NUDT8 Mitochondrial coenzyme A diphosphatase NUDT8, Homo sapiens [Q8WV74]

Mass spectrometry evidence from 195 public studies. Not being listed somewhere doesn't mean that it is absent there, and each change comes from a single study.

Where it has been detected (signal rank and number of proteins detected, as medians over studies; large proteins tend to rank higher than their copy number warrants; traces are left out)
- NCI-H929 cells  #1500 of 8500 (1 study)
- jejunal enteroids  #1900 of 6700 (1 study)
- jejunal enterocytes  #1900 of 6200 (1 study)
- prostate tumor orthograft (Homo sapiens with Mus musculus)  #1200 of 2700 (1 study)
- jejunal mucosa  #2000 of 6400 (1 study)
- primary hepatocytes  #1900 of 5400 (2 studies, 1700 to 2000)
- RPMI-8226 cells  #2100 of 6200 (2 studies, 2000 to 2100)
- LNCaP cells  #2200 of 6400 (4 studies, 1800 to 2500)
- MM.1S cells  #2300 of 6800 (5 studies, 2100 to 3400)
- heart left ventricle  #2100 of 5500 (3 studies, 1400 to 2600)
- interventricular septum  #2100 of 5400 (1 study)
- prostate cancer cells  #2900 of 9600 (1 study)
- H1299 cells  #2300 of 5900 (2 studies, 1100 to 3600)
- bone marrow plasma cells  #2000 of 3900 (1 study)
- hepatocytes  #2000 of 4100 (5 studies, 1400 to 2300)
- LNCaP AI cells  #2700 of 6700 (1 study)
- left atrium  #2500 of 5300 (1 study)
- head and neck squamous cell carcinoma tumor  #3300 of 9200 (1 study)
- mammary xenograft tumor (Homo sapiens with Mus musculus)  #3100 of 8100 (1 study)
- heart  #2300 of 4200 (1 study)
- skin organoid epidermis  #2900 of 7100 (1 study)
- right ventricle myocardium  #1800 of 2600 (1 study)
- prostate cancer organoids  #3000 of 7100 (1 study)
- lymphoma cell lines  #3500 of 9100 (1 study)
- induced hepatocytes  #2800 of 5900 (1 study)
- kidney  #2900 of 6400 (1 study)
- left ventricle  #2500 of 4700 (4 studies, 2200 to 3100)
- NCI-H660 cells  #3600 of 9500 (1 study)
- right atrium  #2700 of 5200 (2 studies, 2300 to 3100)
- cultured cancer cells  #3400 of 8300 (1 study)
- liver  #2600 of 4900 (7 studies, 1300 to 4200)
- kidney tubulointerstitium  #3100 of 6800 (1 study)
- BT-474 cells  #2900 of 6100 (3 studies, 2000 to 4100)
- HepG2 cells  #3300 of 7400 (14 studies, middle half 2700 to 4000)
- A549 cells (Homo sapiens with Influenza B virus)  #2800 of 5300 (1 study)
- MV4-11 cells  #3300 of 7400 (3 studies, 3300 to 5600)
- MDA-MB-468 cells  #3400 of 7400 (2 studies, 2200 to 4500)
- C3A cells  #2300 of 3400 (1 study)
- JJN-3 cells  #3600 of 8400 (1 study)
- hepatocyte spheroids  #2400 of 3700 (1 study)
- right atrial appendage  #2500 of 3900 (1 study)
- VCaP cells  #3200 of 6300 (2 studies, 1800 to 4600)
- NCI-H1975 cells  #3600 of 7900 (1 study)
- Kasumi-1 cells  #2700 of 4500 (3 studies, 2300 to 3200)
- Jurkat cells  #3500 of 7500 (8 studies, middle half 2900 to 3800)
- OPM-2 cells  #3700 of 8100 (1 study)
- patient-derived tumoroids  #3400 of 6600 (1 study)
- colon goblet cells  #3400 of 6800 (1 study)
- MEG-01 cells  #3600 of 7400 (1 study)
- LS180 cells  #4400 of 11000 (1 study)
- ME-1 cells  #3200 of 5800 (1 study)
- transplanted colon organoids  #3500 of 6700 (1 study)
- CD4+ T cells  #3700 of 7700 (1 study)
- kidney cortex  #3400 of 6200 (1 study)
- H441 cells  #3800 of 7700 (2 studies, 2400 to 5300)
- HEK293T cells  #3900 of 8100 (5 studies, 3100 to 6000)
- KYSE-270 cells  #4000 of 8300 (1 study)
- QBI-293 cells  #3800 of 7000 (1 study)
- VL-17A cells  #3500 of 6100 (1 study)
- LP-1 cells  #4100 of 8100 (1 study)
- 22Rv1 cells  #3300 of 5100 (2 studies, 2000 to 4600)
- RKO cells  #3900 of 7300 (3 studies, 3900 to 5000)
- MCF-7 cells  #4000 of 7400 (9 studies, middle half 2500 to 4200)
- K562 cells  #3900 of 7000 (3 studies, 3800 to 5900)
- KG-1 cells  #3600 of 6000 (1 study)
- MOLM-13 cells  #3800 of 6600 (2 studies, 2000 to 5700)
- H460 cells  #3800 of 6500 (1 study)
- kidney tubules  #3300 of 5000 (1 study)
- TEX cells  #3900 of 6800 (1 study)
- colon organoids  #4100 of 7500 (1 study)
- bladder cancer cell lines  #3300 of 4900 (1 study)
- ovarian tumor  #4500 of 8900 (1 study)
- T-ALL cells  #4200 of 7500 (1 study)
- OE33 cells  #3600 of 5500 (1 study)
- blastocyst  #3700 of 5800 (1 study)
- DLD-1 cells  #4700 of 9300 (2 studies, 3900 to 5500)
- LS1034 cells  #4300 of 7900 (1 study)
- CD8+ CAR-T cells  #3900 of 6400 (1 study)
- liver spheroids  #3800 of 5900 (1 study)
- HL-60 cells  #3800 of 5800 (2 studies, 3500 to 4100)
- RC-K8 cells  #4400 of 7800 (1 study)
- intestinal organoid monolayers (Homo sapiens with microbial community)  #4000 of 6300 (1 study)
- iPSC-derived cardiomyocytes  #4600 of 8500 (2 studies, 4100 to 5100)
- cultured adipocytes  #3900 of 6000 (1 study)
- OECM-1 cells  #4100 of 6700 (1 study)
- EOL-1 cells  #3900 of 5900 (1 study)
- Huh7 cells  #5100 of 9800 (3 studies, 4300 to 6300)
- SK-MEL-2 cells  #4200 of 6600 (1 study)
- KG-1a cells  #4000 of 6000 (1 study)
- placenta barrier model  #4400 of 7000 (1 study)
- AsPC-1 cells  #4300 of 6700 (1 study)
- SK-MEL-147 cells  #4700 of 8000 (1 study)
- MM6 cells  #4100 of 5900 (1 study)
- proximal tubular epithelial cells  #4200 of 6400 (1 study)
- Ramos cells  #4300 of 6600 (1 study)
- induced pluripotent stem cells  #4300 of 6200 (1 study)
- PC-3 cells  #4700 of 7600 (3 studies, 3000 to 5200)
- Huh7 cells (Homo sapiens with MERS coronavirus)  #4500 of 6900 (1 study)
- MIA PaCa-2 cells  #5100 of 8600 (1 study)
- 1321N1 cells  #5700 of 11000 (1 study)
- mobilized peripheral blood CD34+ cells  #5000 of 8300 (1 study)
- organotypic epidermis  #4600 of 6700 (1 study)
- HAP1 cells  #5000 of 7600 (5 studies, 3100 to 5300)
- medulloblastoma  #5200 of 8200 (1 study)
- iPSC-derived macrophages  #5500 of 9100 (1 study)
- U-87 MG cells  #5100 of 7900 (2 studies, 4600 to 5600)
- medulloblastoma tumor  #5300 of 8300 (1 study)
- Merkel cell carcinoma xenograft tumor (Homo sapiens with Mus musculus)  #6000 of 11000 (1 study)
- U2OS cells  #5600 of 9300 (2 studies, 4300 to 7000)
- gastric cancer cell lines  #5000 of 7500 (1 study)
- colorectal tumor  #5800 of 10000 (1 study)
- A549 cells  #5200 of 7800 (4 studies, 4100 to 6100)
- HT-29 cells  #5800 of 9400 (2 studies, 5400 to 6100)
- HaCaT cells  #5700 of 9000 (2 studies, 5400 to 6100)
- HCT116 cells  #5700 of 8700 (3 studies, 4800 to 7400)
- HEK293 cells  #5900 of 9100 (4 studies, 5100 to 6100)
- MDA-MB-231 cells  #6100 of 9300 (2 studies, 6000 to 6100)
- HEK293 Flp-In cells  #5900 of 8400 (1 study)
- SW1463 cells  #6000 of 8600 (1 study)

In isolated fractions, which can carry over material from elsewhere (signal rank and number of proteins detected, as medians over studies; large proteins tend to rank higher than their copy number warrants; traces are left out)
- K562 cells, mitochondria  #890 of 3100 (1 study)

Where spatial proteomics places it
- mitochondrion  Flp-In 293 cells, U2OS cells, liver, HEK293 cells, SGBS adipocytes, A549 cells

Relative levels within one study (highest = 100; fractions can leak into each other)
- MCF7 cells 100, HCC70 cells 88, HCC1569 cells 83, LCC2 cells 82, down to BT-549 cells 37
- hepatocytes 100, liver sinusoidal endothelial cells 6
- RPMI-8402 cells 100, ALL-SIL cells 93, DND-41 cells 83, A3 cells 73, down to HPB-ALL cells 23
- KYSE-270 cells 100, SU.86.86 cells 17, COR-L24 cells 3
- Jurkat cells 100, HEK293T cells 14, CAL-33 cells 14, SK-N-AS cells 3
- HepG2 cells 100, SNU-387 cells 59, HuH-6 cells 50, HuH-1 cells 42, down to PH5CH hepatocytes 7
- NCI-H1975 cells 100, Jurkat cells 92, SK-MEL-2 cells 58, SK-MEL-147 cells 52, down to NCI-H2030 cells 25
- LNCaP cells 100, Jurkat cells 29, RKO cells 22, HepG2 cells 13, down to GAMG cells 2
- HepG2 cells 100, SNU-387 cells 59, Huh-6 cells 50, HuH-1 cells 42, down to PH5CM-LTb1 cells 5

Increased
- 22Rv1 prostate cancer cells vs benign RWPE-1 cells, both in MEM, in human 22Rv1 prostate cancer cells vs human RWPE-1 benign prostate epithelial cells: 3.5× (n=3)
- EBV infection (4 days) vs uninfected, in primary B cells isolated from human peripheral blood and cultured: 2.2× (n=3)
- EBV infection (7 days) vs uninfected, in primary B cells isolated from human peripheral blood and cultured: 2.3× (n=3)
- EBV infection (14 days) vs uninfected, in primary B cells isolated from human peripheral blood and cultured: 2.1× (n=3)
- EBV infection (28 days) vs uninfected, in primary B cells isolated from human peripheral blood and cultured: 1.6× (n=3)
- Torin vs DMSO, in cultured human cells (FamC set): 1.3× (n=4)
- narciclasine (24 h) vs DMSO, in human HMC3 microglial cells: 1.8× (n=3)
- Torin2 (24 h) vs DMSO, in human HMC3 microglial cells: 2.1× (n=3)
- induced hepatocytes vs iPSCs, both control, in induced hepatocytes differentiated from human iPSCs in culture vs human induced pluripotent stem cells: 2.4× (n=5)
- day 7 of neuronal induction vs undifferentiated iPSCs, in human iPSC-derived cells carrying doxycycline-inducible NGN2, cultured feeder-free: 1.5× (n=3)
- day 14 of neuronal induction vs undifferentiated iPSCs, in human iPSC-derived cells carrying doxycycline-inducible NGN2, cultured feeder-free: 1.6× (n=3)
- day 17 of differentiation vs day 0, in human induced pluripotent stem cells differentiated into keratinocytes in culture: 2.3× (n=5)
- day 13 of differentiation vs day 0 iPSCs, in human Ff-I01 iPSCs differentiated into hepatocyte-like cells in 2D culture: 2.3× (n=3)
- day 17 of differentiation vs day 0 iPSCs, in human Ff-I01 iPSCs differentiated into hepatocyte-like cells in 2D culture: 11× (n=2)
- day 21 of differentiation vs day 0 iPSCs, in human Ff-I01 iPSCs differentiated into hepatocyte-like cells in 2D culture: 8× (n=3)
- LNCaP prostate cancer cells vs benign RWPE-1 cells, both in MEM, in human LNCaP prostate cancer cells vs human RWPE-1 benign prostate epithelial cells: 11× (n=3)
- tamoxifen-resistant (TAMR) cells with 4-hydroxytamoxifen vs parental cells in normal medium, in human MCF7 breast cancer cells: 1.8× (n=3)
- radioresistant OE33R vs parental radiosensitive OE33P, in human OE33 oesophageal adenocarcinoma cells: 1.5× (n=4)
- doxycycline-induced CDS2 knockout vs DMSO vehicle, in human OMM2.5 uveal melanoma cells expressing Cas9 with a doxycycline-inducible CDS2 sgRNA: 1.4× (n=3)
- 500 nM brequinar (7 days) vs DMSO, in human PaTu-8902 pancreatic cancer cells: 1.5× (n=3)
- 500 nM brequinar (24 h) vs DMSO, in human PaTu-8988T pancreatic cancer cells: 1.4× (n=3)
- 5 uM brequinar (24 h) vs DMSO, in human PaTu-8988T pancreatic cancer cells: 1.8× (n=3)
- PC3 prostate cancer cells vs benign RWPE-1 cells, both in MEM, in human PC3 prostate cancer cells vs human RWPE-1 benign prostate epithelial cells: 8.1× (n=3)
- KSFM vs MEM culture medium in RWPE-1 cells, in human RWPE-1 benign prostate epithelial cells: 1.6× (n=3)
- differentiated vs undifferentiated, wild type, in human SH-SY5Y neuroblastoma cells: quantified only in Diff WT (n=3)
- retinoic acid in 10% FBS for 6 days vs undifferentiated, in human SH-SY5Y neuroblastoma cells: 2.8× (n=3)
- retinoic acid then retinoic acid plus TPA in 10% FBS for 6 days vs undifferentiated, in human SH-SY5Y neuroblastoma cells: 3× (n=3)

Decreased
- PeS-9 (4 µM, 48 h) vs DMSO vehicle, in human 22Rv1 prostate cancer cells: 2.4× (n=3)
- hESC-macrophage engraftment vs no macrophages, day 3, in engineered cardiac microtissues from human embryonic stem cell-derived cardiomyocytes and fibroblasts: 1.5× (n=7)
- colorectal cancer vs adenoma, in colorectal carcinoma tissue vs colorectal adenoma tissue: 2× (n=30)
- indisulam (24 h) vs DMSO, in human HCT116 cells: 1.7× (n=6)
- COX6B1 knockout vs wild type, in human HEK293 cells: 1.9× (n=3)
- ATP5F1B knockout vs wild type, in human HEK293 cells: 1.9× (n=3)
- chronic heat stress 39 °C for 1 day vs 37 °C, wild type, in human HEK293T cells: 1.6× (n=3)
- chronic heat stress 39 °C for 4 days vs 37 °C, Hsp90β knockout, in human HEK293T cells: 1.6× (n=3)
- PNPLA3-I148M vs wild-type PNPLA3, in human Hep3B hepatoma cells with endogenous PNPLA3 (HiBiT-tagged): 1.4× (n=8)
- elesclomol with CuCl2 vs vehicle (DMSO), in human HT-1080 fibrosarcoma cells: 1.5× (n=3)
- iPSC 201B7 vs parental dermal fibroblasts, in human induced pluripotent stem cells 201B7 vs human dermal fibroblasts HDF1388 in culture: 2× (n=3)
- passage 0 vs day 17 of differentiation, in human induced pluripotent stem cells differentiated into keratinocytes in culture: 1.9× (n=5)
- long-term estrogen-deprived (LTED) vs parental, both serum-starved and unstimulated, in human MCF7 breast cancer cells: 1.7× (n=3)
- long-term estrogen-deprived (LTED) cells in their own estrogen-free medium vs parental cells in normal medium, in human MCF7 breast cancer cells: 1.8× (n=3)
- temozolomide for 6 days vs untreated, in human U251 glioblastoma cells under continuous temozolomide treatment: 2.2× (n=5)
- H2O2 (20 min) vs untreated, in chromatin fraction of human U2OS cells: 5.4× (n=4)
- 1 nM R1881 for 14 h vs DMSO, in human VCaP prostate cancer cells after 2 days in hormone-deprived medium: 1.7× (n=3)

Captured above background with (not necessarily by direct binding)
- TwinStrep-AMPK alpha1 pull-down vs vector control pull-down, in Strep affinity pull-downs from human HEK293T cells: quantified only in AMPK alpha1 bait (n=3)
- EMC1-myc (Bpa variants) pull-down vs empty vector control, in anti-myc pull-downs from human HEK293T cells: 3.8× (n=4)
- WEL028 (1 µM, 48 h) probe pull-down vs DMSO vehicle, FES S700C knock-in, in WEL028 probe streptavidin pull-downs from human HL-60 cells differentiated towards macrophages with PMA (16 nM, 48 h): quantified only in S700C WEL028 (n=3)

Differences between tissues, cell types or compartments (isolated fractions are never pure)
- FOXJ1-positive vs FOXJ1-negative epithelium, in laser-microdissected epithelial cells from human fallopian tube lesions and high-grade serous carcinoma: 1.8× lower (n=25)
- hepatic stellate cells vs hepatocytes, in Homo sapiens: quantified only in Hepatocytes (n=3)
- HepG2 cells vs PH5CH hepatocytes, in Homo sapiens: 14× higher (n=3)
- liver sinusoidal endothelial cells vs hepatocytes, in Homo sapiens: 18× lower (n=3)